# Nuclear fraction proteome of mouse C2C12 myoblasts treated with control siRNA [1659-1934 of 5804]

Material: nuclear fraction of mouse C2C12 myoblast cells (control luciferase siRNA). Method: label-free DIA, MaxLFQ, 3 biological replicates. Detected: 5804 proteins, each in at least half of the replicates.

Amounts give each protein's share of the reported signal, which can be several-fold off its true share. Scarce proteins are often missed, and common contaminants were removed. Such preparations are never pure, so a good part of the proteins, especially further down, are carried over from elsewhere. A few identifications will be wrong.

gene	protein	abundance (ppm)	annotated_in
Chpf2	Hexosyltransferase	79	
Kidins220	Kinase D-interacting substrate 220	79	
Tbp	TATA-box-binding protein	79	nucleus
Ehmt1	Histone-lysine N-methyltransferase EHMT1	79	nucleus and chromosome
Tspo	Translocator protein	79	mitochondrion and membrane
Bub3	Mitotic checkpoint protein BUB3	79	nucleus and chromosome
Capn2	Calpain-2 catalytic subunit	79	cytoplasm and cell membrane
Ddx10	Probable ATP-dependent RNA helicase DDX10	79	cytoplasm and nucleus
Idh1	Isocitrate dehydrogenase [NADP] cytoplasmic	79	cytoplasm and cytosol
Copb1	Coatomer subunit beta	78	cytoplasm and Golgi
Dbnl	Drebrin-like protein	78	cytoplasm and cytoskeleton
Gss	Glutathione synthetase	78	
Chsy1	Chondroitin sulfate synthase 1	78	Golgi and secreted
Rbm33	RNA-binding protein 33	78	nucleus and cytoplasm
Myh10	Myosin-10	78	cell projection and lamellipodium
Sntb2	Beta-2-syntrophin	78	membrane and cytoplasmic vesicle
Brd9	Bromodomain-containing protein 9	78	nucleus
Terf1	Telomeric repeat-binding factor 1	78	nucleus and chromosome
Galnt2	Polypeptide N-acetylgalactosaminyltransferase 2	78	Golgi and secreted
Ptgs1	Prostaglandin G/H synthase 1	78	microsome membrane and endoplasmic reticulum
Arhgap42	Rho GTPase-activating protein 42	78	
Niban2	Protein Niban 2	78	cytoplasm and cytosol
Eif4g2	Eukaryotic translation initiation factor 4 gamma 2	78	
Tead1	Transcriptional enhancer factor TEF-1	78	nucleus
Ctbp2	C-terminal-binding protein 2	78	nucleus and synapse
Rasal2	RAS protein activator-like 2	78	
Mrpl40	Large ribosomal subunit protein mL40	77	mitochondrion
Top2b	DNA topoisomerase 2-beta	77	nucleus and nucleolus
Srrm1	Serine/arginine repetitive matrix protein 1	77	nucleus
Luc7l	Putative RNA-binding protein Luc7-like 1	77	
Mark2	Serine/threonine-protein kinase MARK2	77	cell membrane and lateral cell membrane
Leng8	Leukocyte receptor cluster member 8 homolog	77	
Rpf2	Ribosome production factor 2 homolog	77	nucleus and nucleolus
Tmed3	Transmembrane emp24 domain-containing protein 3	77	endoplasmic reticulum and Golgi
Reps1	RalBP1-associated Eps domain-containing protein 1	77	membrane and clathrin-coated pit
Arid4a	AT-rich interactive domain-containing protein 4A	77	nucleus
Dusp11	RNA/RNP complex-1-interacting phosphatase	77	nucleus
2310022A10Rik	RIKEN cDNA 2310022A10 gene	77	
Ago2	Protein argonaute-2	77	cytoplasm and p-body
Brd1	Bromodomain-containing protein 1	77	nucleus and chromosome
Hdgf	Hepatoma-derived growth factor	77	nucleus and cytoplasm
Sp3	Transcription factor Sp3	76	nucleus and pml body
Znf207	BUB3-interacting and GLEBS motif-containing protein ZNF207	76	nucleus and chromosome
Klc2	Kinesin light chain 2	76	cytoplasm and cytoskeleton
Bud13	BUD13 homolog	76	nucleus
Shmt2	Serine hydroxymethyltransferase, mitochondrial	76	mitochondrion and cytoplasm
Tagln2	Transgelin-2	76	
H1-1	Histone H1.1	76	nucleus and chromosome
Dhx29	ATP-dependent RNA helicase DHX29	76	cytoplasm
Cracd	Capping protein-inhibiting regulator of actin dynamics	76	cytoplasm and cytosol
Huwe1	E3 ubiquitin-protein ligase HUWE1	76	cytoplasm and nucleus
Tmem214	Transmembrane protein 214	76	endoplasmic reticulum
Kat8	Histone acetyltransferase KAT8	76	nucleus and chromosome
Copb2	Coatomer subunit beta'	76	cytoplasm and cytosol
Lamtor1	Ragulator complex protein LAMTOR1	76	lysosome and late endosome membrane
Lrch1	Leucine-rich repeat and calponin homology domain-containing protein 1	75	cytoplasm
Anapc10	Anaphase-promoting complex subunit 10	75	
Mtcl2	Microtubule cross-linking factor 2	75	secreted and cytoplasm
Pip4p2	Type 2 phosphatidylinositol 4,5-bisphosphate 4-phosphatase	75	late endosome membrane and lysosome
Eif3b	Eukaryotic translation initiation factor 3 subunit B	75	cytoplasm and stress granule
Cbx4	E3 SUMO-protein ligase CBX4	75	nucleus
Acox1	Peroxisomal acyl-coenzyme A oxidase 1	75	peroxisome
Mcrs1	Microspherule protein 1	75	nucleus and nucleolus
Rer1	Protein RER1	75	Golgi
Sparc	SPARC	75	secreted and extracellular space
Cap1	Adenylyl cyclase-associated protein 1	75	cell membrane
Rnf40	E3 ubiquitin-protein ligase BRE1B	75	nucleus
Myo1d	Unconventional myosin-Id	75	cytoplasm and perikaryon
Bzw1	eIF5-mimic protein 2	75	
Kat2a	Histone acetyltransferase KAT2A	74	nucleus and chromosome
Nol11	Nucleolar protein 11	74	nucleus and nucleolus
Stn1	CST complex subunit STN1	74	nucleus and chromosome
Agpat5	1-acyl-sn-glycerol-3-phosphate acyltransferase epsilon	74	endoplasmic reticulum and nucleus
Ablim1	Actin-binding LIM protein 1	74	cytoplasm and cytoskeleton
Ap1b1	AP-1 complex subunit beta-1	74	cytoplasmic vesicle and clathrin-coated vesicle membrane
Psme4	Proteasome activator complex subunit 4	74	cytoplasm and cytosol
Fmnl3	Formin-like protein 3	74	cytoplasm and cell membrane
Gmps	GMP synthase [glutamine-hydrolyzing]	74	cytoplasm and cytosol
Tefm	Transcription elongation factor, mitochondrial	74	mitochondrion
Mogs	Mannosyl-oligosaccharide glucosidase	74	endoplasmic reticulum
Cops4	COP9 signalosome complex subunit 4	74	cytoplasm and nucleus
Thap11	THAP domain-containing protein 11	73	nucleus and cytoplasm
Banp	Protein BANP	73	nucleus and cytoplasm
Nsf	Vesicle-fusing ATPase	73	cytoplasm
Sdhb	Succinate dehydrogenase [ubiquinone] iron-sulfur subunit, mitochondrial	73	mitochondrion
Myo1e	Unconventional myosin-Ie	73	cytoplasm and cell junction
Cdyl	Chromodomain Y-like protein	73	nucleus and chromosome
Preb	Guanine nucleotide-exchange factor SEC12	73	endoplasmic reticulum and nucleus
Ipo7	Importin-7	73	cytoplasm and nucleus
Klc4	Kinesin light chain 4	73	cytoplasm and cytoskeleton
Polr1d	DNA-directed RNA polymerases I and III subunit RPAC2	73	nucleus and nucleolus
Hk1	Hexokinase-1	73	mitochondrion and cytoplasm
Nktr	NK-tumor recognition protein	73	cell membrane
Zeb1	Zinc finger E-box-binding homeobox 1	73	nucleus
Tmco1	Calcium load-activated calcium channel	73	endoplasmic reticulum and Golgi
Fcf1	rRNA-processing protein FCF1 homolog	72	nucleus and nucleolus
Ccnt1	Cyclin-T1	72	nucleus
Ncaph2	Condensin-2 complex subunit H2	72	nucleus
Fasn	Fatty acid synthase	72	cytoplasm and melanosome
Fut8	Alpha-(1,6)-fucosyltransferase	72	Golgi
Atxn1l	Ataxin-1-like	72	nucleus and cell projection
Nf2	Merlin	72	cell membrane and cell projection
Syne1	Nesprin-1	72	nucleus and cytoplasm
Emc4	ER membrane protein complex subunit 4	72	endoplasmic reticulum
Dpy19l1	Protein C-mannosyl-transferase DPY19L1	72	endoplasmic reticulum
Dcaf1	DDB1- and CUL4-associated factor 1	72	cytoplasm and nucleus
Gpi	Glucose-6-phosphate isomerase	71	cytoplasm and secreted
Cpsf7	Cleavage and polyadenylation specificity factor subunit 7	71	nucleus and cytoplasm
Riox2	Ribosomal oxygenase 2	71	nucleus and nucleolus
Sec61a1	Protein transport protein Sec61 subunit alpha isoform 1	71	endoplasmic reticulum
Ctnnb1	Catenin beta-1	71	cytoplasm and nucleus
Psat1	Phosphoserine aminotransferase	71	
Pigg	GPI ethanolamine phosphate transferase 2	71	
Ptges3	Prostaglandin E synthase 3	71	cytoplasm
Nfrkb	Nuclear factor related to kappa-B-binding protein	71	nucleus
Meaf6	Chromatin modification-related protein MEAF6	71	nucleus and nucleolus
Mideas	Mitotic deacetylase-associated SANT domain protein	71	
Srsf11	Serine and arginine-rich-splicing factor 11	71	
Eif4g3	Eukaryotic translation initiation factor 4 gamma 3	71	
Uqcrb	Cytochrome b-c1 complex subunit 7	71	mitochondrion
Stx12	Syntaxin-12	71	endosome membrane and Golgi
Afg3l1	Mitochondrial inner membrane m-AAA protease component AFG3L1	71	mitochondrion
Uimc1	BRCA1-A complex subunit RAP80	71	nucleus
Sec61g	Protein transport protein Sec61 subunit gamma	71	endoplasmic reticulum
Daxx	Death domain-associated protein 6	71	cytoplasm and nucleus
Myo1b	Unconventional myosin-Ib	71	
Paxip1	PAX-interacting protein 1	71	nucleus and chromosome
Cox7a2l	Cytochrome c oxidase subunit 7A2-like, mitochondrial	71	mitochondrion
Agfg1	Arf-GAP domain and FG repeat-containing protein 1	71	nucleus and cytoplasmic vesicle
Ubap2l	Ubiquitin-associated protein 2-like	71	nucleus and chromosome
Ddx49	Probable ATP-dependent RNA helicase DDX49	71	nucleus and nucleolus
Sspn	Sarcospan	70	cell membrane and sarcolemma
Hmg20b	SWI/SNF-related matrix-associated actin-dependent regulator of chromatin subfamily E member 1-related	70	nucleus and chromosome
Zhx2	Zinc fingers and homeoboxes protein 2	70	nucleus
Abcb6	ATP-binding cassette sub-family B member 6	70	cell membrane and mitochondrion
Ndufs6	NADH dehydrogenase [ubiquinone] iron-sulfur protein 6, mitochondrial	70	mitochondrion
Impdh2	Inosine-5'-monophosphate dehydrogenase 2	70	cytoplasm and nucleus
Atf2	Cyclic AMP-dependent transcription factor ATF-2	70	nucleus and cytoplasm
Pttg1ip	Pituitary tumor-transforming gene 1 protein-interacting protein	70	cell membrane and cytoplasm
Phc3	Polyhomeotic-like protein 3	70	nucleus
Aimp1	Aminoacyl tRNA synthase complex-interacting multifunctional protein 1	70	nucleus and cytoplasm
Tbl2	Transducin beta-like protein 2	70	
Rbm19	Probable RNA-binding protein 19	70	nucleus and nucleolus
Timm50	Mitochondrial import inner membrane translocase subunit TIM50	70	mitochondrion
Aimp2	Aminoacyl tRNA synthase complex-interacting multifunctional protein 2	70	cytoplasm and cytosol
Nusap1	Nucleolar and spindle-associated protein 1	70	cytoplasm and nucleus
Septin9	Septin-9	70	cytoplasm and cytoskeleton
Hspg2	Basement membrane-specific heparan sulfate proteoglycan core protein	69	secreted and extracellular space
Epb41l3	Band 4.1-like protein 3	69	cytoplasm and cytoskeleton
Extl3	Exostosin-like 3	69	endoplasmic reticulum and Golgi
Abcf1	ATP-binding cassette sub-family F member 1	69	cytoplasm and nucleus
Scmh1	Polycomb protein SCMH1	69	nucleus
Brpf1	Peregrin	69	nucleus and chromosome
Dnajc17	DnaJ homolog subfamily C member 17	69	cytoplasm and nucleus
Prkar1a	cAMP-dependent protein kinase type I-alpha regulatory subunit	69	cell membrane
Rnf6	E3 ubiquitin-protein ligase RNF6	69	nucleus and cytoplasm
Cic	Protein capicua homolog	69	nucleus
Kat14	Cysteine-rich protein 2-binding protein	69	nucleus and cytoplasm
Med4	Mediator of RNA polymerase II transcription subunit 4	68	nucleus
Tra2b	Transformer-2 protein homolog beta	68	nucleus
Zfp729b	AA987161 protein	68	
Rbm45	RNA-binding protein 45	68	cytoplasm and nucleus
Pak1ip1	p21-activated protein kinase-interacting protein 1	68	nucleus and nucleolus
Cdca2	Cell division cycle-associated protein 2	68	nucleus
Znf318	Zinc finger protein 318	68	nucleus
Pcbp4	Poly(rC)-binding protein 4	68	cytoplasm
Trps1	Zinc finger transcription factor Trps1	68	nucleus
Kmt2b	Histone-lysine N-methyltransferase 2B	68	nucleus
Nrf1	Nuclear respiratory factor 1	68	nucleus
Znf219	Zinc finger protein 219	68	nucleus
Aco2	Aconitate hydratase, mitochondrial	68	mitochondrion
Ncbp2	Nuclear cap-binding protein subunit 2	68	nucleus and cytoplasm
Tada2a	Transcriptional adapter 2-alpha	68	nucleus and chromosome
Mthfd1l	Monofunctional C1-tetrahydrofolate synthase, mitochondrial	68	mitochondrion
Med6	Mediator of RNA polymerase II transcription subunit 6	68	nucleus
Cmas	N-acylneuraminate cytidylyltransferase	67	nucleus
Rab31	Ras-related protein Rab-31	67	early endosome and Golgi
Sfswap	Splicing factor, suppressor of white-apricot homolog	67	nucleus
Gpatch8	G patch domain-containing protein 8	67	
Cdca7	Cell division cycle-associated protein 7	67	nucleus and cytoplasm
Fh	Fumarate hydratase, mitochondrial	67	mitochondrion and cytoplasm
Golga3	Golgin subfamily A member 3	67	cytoplasm and Golgi
Nkrf	NF-kappa-B-repressing factor	67	nucleus and nucleolus
Med25	Mediator of RNA polymerase II transcription subunit 25	67	nucleus
Sgf29	SAGA-associated factor 29	67	nucleus
Nudc	Nuclear migration protein nudC	67	cytoplasm and cytoskeleton
Rmnd1	Required for meiotic nuclear division protein 1 homolog	67	mitochondrion
Srpk1	SRSF protein kinase 1	67	cytoplasm and nucleus
Pom121	Nuclear envelope pore membrane protein POM 121	67	nucleus and nuclear pore complex
Atad5	ATPase family AAA domain-containing protein 5	67	nucleus
Tuba8	Tubulin alpha-8 chain	67	cytoplasm and cytoskeleton
Trim24	Transcription intermediary factor 1-alpha	67	nucleus and cytoplasm
Steep1	STING ER exit protein	67	cytoplasm and endoplasmic reticulum
Sf3b5	Splicing factor 3B subunit 5	67	nucleus
Cav2	Caveolin-2	67	nucleus and cytoplasm
Bap1	Ubiquitin carboxyl-terminal hydrolase BAP1	67	cytoplasm and nucleus
Hacd2	Very-long-chain (3R)-3-hydroxyacyl-CoA dehydratase 2	67	endoplasmic reticulum
Dhx35	RNA helicase	67	
Acat2	Acetyl-CoA acetyltransferase, cytosolic	67	cytoplasm and cytosol
Mrpl19	Large ribosomal subunit protein bL19m	67	mitochondrion
Emsy	BRCA2-interacting transcriptional repressor EMSY	67	nucleus
Nsun2	RNA cytosine C(5)-methyltransferase NSUN2	66	nucleus and nucleolus
Pcgf1	Polycomb group RING finger protein 1	66	nucleus
Med18	Mediator of RNA polymerase II transcription subunit 18	66	nucleus
Mff	Mitochondrial fission factor	66	mitochondrion and peroxisome
Ccdc102a	Coiled-coil domain-containing protein 102A	66	
Asph	Aspartyl/asparaginyl beta-hydroxylase	66	endoplasmic reticulum and sarcoplasmic reticulum membrane
Prdx6	Peroxiredoxin-6	66	cytoplasm and lysosome
Cul2	Cullin-2	66	nucleus
Arhgef2	Rho guanine nucleotide exchange factor 2	66	cytoplasm and cytoskeleton
Tmem63a	Mechanosensitive cation channel TMEM63A	66	lysosome and early endosome membrane
Znf592	Zinc finger protein 592	66	nucleus
Idh3a	Isocitrate dehydrogenase [NAD] subunit alpha, mitochondrial	66	mitochondrion
Slu7	Pre-mRNA-splicing factor SLU7	66	nucleus and cytoplasm
Esyt2	Extended synaptotagmin-2	66	cell membrane and endoplasmic reticulum
Fam20b	Glycosaminoglycan xylosylkinase	66	Golgi
Tada3	Transcriptional adapter 3	65	nucleus
Urb1	Nucleolar pre-ribosomal-associated protein 1	65	nucleus and nucleolus
Actr8	Actin-related protein 8	65	nucleus and chromosome
Babam1	BRISC and BRCA1-A complex member 1	65	cytoplasm and nucleus
Gstp1	Glutathione S-transferase P 1	65	cytoplasm and mitochondrion
Cops3	COP9 signalosome complex subunit 3	65	cytoplasm and nucleus
Nufip1	FMR1-interacting protein NUFIP1	65	nucleus
Runx2	Runt-related transcription factor 2	65	nucleus and cytoplasm
Cmpk1	UMP-CMP kinase	65	nucleus and cytoplasm
Znf281	Zinc finger protein 281	65	nucleus
Ccdc9	Coiled-coil domain-containing protein 9	65	
Ndufa6	NADH dehydrogenase [ubiquinone] 1 alpha subcomplex subunit 6	65	mitochondrion
Fhl2	Four and a half LIM domains protein 2	65	cytoplasm and nucleus
Cox7a2	Cytochrome c oxidase subunit 7A2, mitochondrial	65	mitochondrion
Cdk5rap3	CDK5 regulatory subunit-associated protein 3	65	endoplasmic reticulum and cytoplasm
Zfx	Zinc finger X-chromosomal protein	65	nucleus
Parn	Poly(A)-specific ribonuclease PARN	65	nucleus and cytoplasm
Kif4	Chromosome-associated kinesin KIF4	65	nucleus and chromosome
Pld3	5'-3' exonuclease PLD3	65	endoplasmic reticulum and lysosome
Dnajb11	DnaJ homolog subfamily B member 11	65	endoplasmic reticulum
Ythdf3	YTH domain-containing family protein 3	65	cytoplasm and cytosol
Zzz3	ZZ-type zinc finger-containing protein 3	65	nucleus
Ywhaq	14-3-3 protein theta	65	cytoplasm
Rbm26	RNA-binding protein 26	64	
Aen	Apoptosis-enhancing nuclease	64	nucleus and nucleolus
Hmbox1	Homeobox-containing protein 1	64	nucleus and cytoplasm
Taf2	Transcription initiation factor TFIID subunit 2	64	nucleus
Arl6ip5	PRA1 family protein 3	64	endoplasmic reticulum and cell membrane
Dhx36	ATP-dependent DNA/RNA helicase DHX36	64	nucleus and cytoplasm
Sh3kbp1	SH3 domain-containing kinase-binding protein 1	64	cytoplasm and cytoskeleton
Nle1	Notchless protein homolog 1	64	nucleus and nucleolus
Irf2bp1	Interferon regulatory factor 2-binding protein 1	63	nucleus
Ccny	Cyclin-Y	63	cell membrane
Mcur1	Mitochondrial calcium uniporter regulator 1	63	mitochondrion
Atp5pd	ATP synthase peripheral stalk subunit d, mitochondrial	63	mitochondrion
Plpp5	Phospholipid phosphatase 5	63	cell membrane
Atp6v0a2	V-type proton ATPase 116 kDa subunit a 2	63	cell membrane and endosome membrane
Ston2	Stonin-2	63	cytoplasm and membrane
Adarb1	Double-stranded RNA-specific editase 1	63	nucleus and nucleolus
Jph2	Junctophilin-2	63	cell membrane and sarcoplasmic reticulum membrane
Agk	Acylglycerol kinase, mitochondrial	63	mitochondrion
Glud1	Glutamate dehydrogenase 1, mitochondrial	63	mitochondrion and endoplasmic reticulum
Aga	N(4)-(beta-N-acetylglucosaminyl)-L-asparaginase	63	lysosome
Ube2i	SUMO-conjugating enzyme UBC9	63	nucleus and cytoplasm
Prdx5	Peroxiredoxin-5, mitochondrial	63	mitochondrion and cytoplasm
Bcor	BCL-6 corepressor	63	nucleus
Scaf1	Splicing factor, arginine/serine-rich 19	63	nucleus
Dnttip1	Deoxynucleotidyltransferase terminal-interacting protein 1	63	nucleus
Lrrfip2	Leucine-rich repeat flightless-interacting protein 2	63	
Lgals9	Galectin-9	63	cytoplasm and nucleus
Cdca5	Sororin	63	nucleus and chromosome
Mphosph8	M-phase phosphoprotein 8	63	nucleus and chromosome
Slc12a4	Solute carrier family 12 member 4	62	cell membrane
Pdap1	28 kDa heat- and acid-stable phosphoprotein	62	
Rab5a	Ras-related protein Rab-5A	62	cell membrane and early endosome membrane
Cars1	Cysteine--tRNA ligase, cytoplasmic	62	cytoplasm
Dhcr7	7-dehydrocholesterol reductase	62	endoplasmic reticulum
Tmtc3	Protein O-mannosyl-transferase TMTC3	62	membrane and endoplasmic reticulum
Virma	Protein virilizer homolog	62	nucleus and nucleoplasm
Eloa	Elongin-A	62	nucleus